Equus caballus Collagen type V alpha 1 chain (COL5A1) [A0A5F5PRZ7]

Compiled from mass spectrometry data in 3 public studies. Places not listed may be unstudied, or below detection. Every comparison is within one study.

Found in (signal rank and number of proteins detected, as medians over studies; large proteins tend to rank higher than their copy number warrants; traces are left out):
- articular cartilage  no. 210 of 3000 (1 study)
- myofibroblasts  no. 340 of 3200 (1 study)
- deep digital flexor tendon  no. 2400 of 3900 (1 study)

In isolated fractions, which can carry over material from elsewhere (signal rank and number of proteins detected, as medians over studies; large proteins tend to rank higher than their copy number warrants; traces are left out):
- myofibroblasts, culture medium  no. 24 of 610 (1 study)
- endometrial mesenchymal stem cells, culture medium  no. 17 of 230 (1 study)
- co-culture, culture medium  no. 36 of 600 (1 study)